1110037F02Rik (Protein virilizer homolog), Mus musculus

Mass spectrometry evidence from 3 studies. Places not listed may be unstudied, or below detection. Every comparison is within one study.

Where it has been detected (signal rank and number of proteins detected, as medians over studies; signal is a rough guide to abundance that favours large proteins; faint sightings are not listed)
  brain — rank 5000 of 7600 (1 study)

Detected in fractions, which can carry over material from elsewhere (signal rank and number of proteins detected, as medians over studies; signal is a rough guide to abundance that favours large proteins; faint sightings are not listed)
  forebrain excitatory neurons, nucleus — rank 570 of 2100 (1 study)

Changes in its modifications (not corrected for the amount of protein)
  T1757 phosphorylation (E9PZY8): etoposide (0.5 µM, 4 h) vs untreated — mouse embryonic stem cells grown in SILAC medium — 4× lower (n=2)